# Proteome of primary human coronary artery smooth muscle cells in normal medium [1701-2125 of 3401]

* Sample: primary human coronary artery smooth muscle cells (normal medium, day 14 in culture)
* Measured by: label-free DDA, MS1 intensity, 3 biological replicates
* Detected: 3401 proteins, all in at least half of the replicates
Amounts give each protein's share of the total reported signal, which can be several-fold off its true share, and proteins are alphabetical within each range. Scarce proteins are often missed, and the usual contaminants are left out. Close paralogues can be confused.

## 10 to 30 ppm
H.sapiens ras-related Hrab3B protein (A0A0A1HAV6); Glycerol-3-phosphate dehydrogenase (A0A140VJK2); Testicular secretory protein Li 53 (A0A140VK53); Superkiller complex protein 2 (A0A1U9X8I7); Zinc transporter SLC39A7 (A0A1U9X8J5); Electron transfer flavoprotein dehydrogenase (A0A2I6U1K5); cDNA FLJ76749, highly similar to Homo sapiens Wiskott-Aldrich syndrome-like (WASL), mRNA (A8K180); Protein MEMO1 (A8K3Y8); cDNA FLJ78216, highly similar to Homo sapiens lysosomal neuraminidase, mRNA (A8K4K1); cDNA FLJ78246, highly similar to Homo sapiens splicing factor 3a, subunit 3, 60kDa (SF3A3), mRNA (A8K566); Glycogen [starch] synthase (A8K6K7); cDNA FLJ75725, highly similar to Homo sapiens vesicle transport through interaction with t-SNAREs homolog 1B (yeast) (VTI1B), mRNA (A8K6M4); Serine/threonine-protein phosphatase 2A 56 kDa regulatory subunit (A8K6Y2); Importin subunit alpha (A8K7D9); cDNA FLJ77630, highly similar to Homo sapiens BPY2 interacting protein 1, mRNA (A8K940); cDNA FLJ76981, highly similar to Homo sapiens golgi autoantigen, golgin subfamily a, 5 (GOLGA5), mRNA (A8KAL2); AAK1; ABCF3; ABHD10; ABRAXAS2; ACIN1; ACSL4; ACSS2.
ACTL6A; ACTR1B; ACYP2; ADAM10; ADGRE5; ADPGK; AGL; AGPS; ALDH3A2; ALPL; ANKFY1; ANKRD13A; ANO10; ANTXR1; AP2S1; AP3M1; APOO; APPL1; ARFGAP2; ARHGDIB; ASAP1; ATAD1; ATXN2.
Structural maintenance of chromosomes protein (B0AZQ4); cDNA, FLJ92661, highly similar to Homo sapiens microtubule-associated protein, RP/EB family, member 3 (MAPRE3), mRNA (B2R5W6); Dihydrolipoamide acetyltransferase component of pyruvate dehydrogenase complex (B2R673); Protein XRP2 (B2R6F5); Cytoplasmic protein (B2R6S4); cDNA, FLJ93528, highly similar to Homo sapiens solute carrier family 1 (glutamate/neutral amino acid transporter), member 4 (SLC1A4), mRNA (B2R7N6); cDNA, FLJ93681, highly similar to Homo sapiens small nuclear ribonucleoprotein polypeptide A (SNRPA), mRNA (B2R802); cDNA, FLJ95483, highly similar to Homo sapiens chitobiase, di-N-acetyl- (CTBS), mRNA (B2RBF5); cDNA, FLJ95525, highly similar to Homo sapiens synapse associated protein 1, SAP47 homolog (Drosophila) (SYAP1), mRNA (B2RBI2); 5'-3' exoribonuclease (B3KMC9); cDNA FLJ12766 fis, clone NT2RP2001520, highly similar to Calcium-binding mitochondrial carrier protein Aralar1 (B3KMV8); Actin-related protein 2/3 complex subunit 5 (B3KPC7); cDNA FLJ38393 fis, clone FEBRA2007212 (B3KTJ9); cDNA FLJ16777 fis, clone BRHIP2029567, highly similar to Cell division cycle 5-like protein (B3KY60); cDNA FLJ56092, highly similar to Pentatricopeptide repeat protein 1 (B4DJ38); cDNA FLJ53353, highly similar to ATP-binding cassette sub-family D member 3 (B4DL07); cDNA FLJ60660, highly similar to Hematological and neurological expressed1-like protein (B4DL85); cDNA FLJ60124, highly similar to Mitochondrial dicarboxylate carrier (B4DLN1); Kinesin-like protein (B4DM85); Chitinase domain-containing protein 1 (B4DN31); cDNA FLJ61383, highly similar to Serine/threonine-protein kinase 24 (B4DT57); Importin subunit alpha (B4DWX3); cDNA FLJ55665, highly similar to A-kinase anchor protein 2 (B4E2K2).
Transmembrane 9 superfamily member (B7Z6C9); Peptidylprolyl isomerase (B7Z6M0); BAG6; BAZ1B; BCL2L13; BCLAF1; BICC1; BLOC1S5; BOLA2; C11orf54; C15orf24; CARS2; CBX1; CBX5; CCDC93; CD248; CD276; CD2AP; CDC42EP1; CELF2; CERCAM; CERT1; CHMP2B.
CHMP5; CHP; CLNS1A; CLPTM1; CLU; CNOT1; CNPY4; COBLL1; COL15A1; COL4A2; COLEC12; COMMD4; COMMD9; COX4NB; CPPED1; CPSF6; CRAT; CST3; CTSC; CTSS; CUL5; CUX1; CYC1.
CYRIB; CYTSA; AGTRAP-BRAF fusion protein (D7RF68); DAZAP1; DCLK1; DCTD; DCTN4; DCTN6; DCUN1D1; DDRGK1; DDX21; DDX42; DEGS1; DEK; DENR; DFFA; DGKA; DHRS7B; DIABLO; DKC1; DKFZp686C1054; DKFZp686M0430; DKFZp686M24262.
DLGAP4; DNAJB1; DNAJC3; DPYSL4; DRG1; DTD1; DYNLT1; ECI1; ECI2; EHD3; EIF2B1; EIF2B3; ELMOD2; ENOPH1; EPB41L3; EPHA2; ERC1; ERLIN1; ERMP1; EXOC3; EXOC4; FADS2; FAH.
FAHD1; FAM50A; FAM98A; FAM98B; FBL; FBLN5; FHL3; FLJ10292; FNDC3B; FNTA; FTSJ3; GABARAPL2; GALM; GAPVD1; GAR1; GAS6; GLMP; GNPNAT1; GOLGA2; GOLGA4; GOLM2; GRPEL1; GSKIP.
hCG_1640809; hCG_1993905; hCG_1998059; HDAC2; HEL117; HERC4; HINT2; HLA-C; HMGA2; HMGB2; HMGCL; HPRT1; HS1BP3; HSPA12A; HSPA2; HSPC152; Phosphodiesterase (I6NLS4); IDE; IKBKG; IMPAD1; INA; ISCU; ITPR1.
IVD; JAK1; JUP; KLC2; LACTB2; LAMB2; LANCL1; LEMD2; LMF2; LNPK; LOXL2; LPCAT2; LRRC16A; LRRC32; LRRFIP2; LSM7; MAOA; MAP2; MAPRE2; MARCKSL1; ME2; MFSD1; MGARP.
MICAL2; MOXD1; MPI; MRE11; MTAP; MTX2; MVD; NASP; NAV1; NDUFA9; NDUFB10; NDUFB3; NDUFB4; NDUFB8; NDUFB9; NDUFS4; NDUFS8; NDUFV1; NECTIN2; NHERF1; NHLRC2; NHP2; NIPSNAP2.
NIT1; NSUN2; NT5DC1; NUDCD2; NUDT4B; NUMBL; NUP133; NUP62; OCIAD1; OGA; PAIP1; PALS2; PARN; PCBD1; PCOLCE; PCYT2; PDCD10; PDCL3; PDGFRA; PEX14; PFAS; PGM5; PITHD1.
PKD2; PLCB3; POFUT1; POLR2B; PPFIA1; PPIH; PPIL1; PPM1F; PPP1CC; PPP1R12C; PRKAA1; PRKAG1; PRKRA; PROSC; PRPF19; PRPSAP1; PSPH; PTGES2; PTP4A1; PTRH2; PYCR3; PYM1; NECAP PHear domain-containing protein (Q53FE5).
Tetraspanin (Q59ED5); MO25-like protein (Q7Z4X0); Full-length cDNA clone CS0DI035YL21 of Placenta of Homo sapiens (human) (Q86TY2); Similar to AFG3 ATPase family gene 3-like 2 (Yeast) (Q8TA92); cDNA FLJ31479 fis, clone NT2NE2001634, moderately similar to NADH-UBIQUINONE OXIDOREDUCTASE 9 KD SUBUNIT (Q96DP0); Dolichyl-phosphate beta-glucosyltransferase (Q9HC03); QKI; RAB34; RAB8A; RABEP1; RABGGTB; RALB; RAPH1; RBM14; RCC1; RETSAT; RIC8A; RILPL1; RPS15A; RPS29; RPS6KA3; RRAGA; RRM2B.
RSL1D1; SACM1L; SAMHD1; SAMM50; SDC2; SDSL; SEL1L; SELENOF; SETD7; SF1; SGTB; SH2D4A; SH3D19; SHC1; SIAE; SLC17A5; SLC30A1; SLC33A1; SLC35B2; SLC39A14; SLC7A5; SLC9A3R2; SLIRP.
SMAP; SMC1A; SNAP29; SNRPA1; SNRPC; SNRPD1; SNRPF; SNW1; SNX4; SON; SP100; SPG21; SPNS1; SPR; SPTBN2; SPTLC1; SRGAP2; SRP19; SRSF10; SSRP1; STAM2; STIM1; STING.
STX8; SUPT16H; SYNJ2BP-COX16; TCEAL3; TCOF1; THBS2; TIGAR; TIMM13; TIPRL; TM9SF2; TMED1; TMEM106B; TMEM165; TMEM214; TMEM30A; TMPO; TNS3; TOMM22; TOMM34; TOR1A; TP53I3; TPBG; TRAM2.
TRIP11; TRNT1; TSFM; TSPAN3; TXNDC9; UAP1L1; UBA7; UBE2Z; UBE3A; UBFD1; UBL5; UBXN4; UFC1; UFD1; UMPS; UQCR10; USP15; VAMP5; VATD; VPS13C; VPS25; VPS28; VPS33A.
VPS45; WASF2; WASH; WASHC3; WDR44; WDR77; WNK1; YBX3; ZNF207; ZNF326; ZPR1.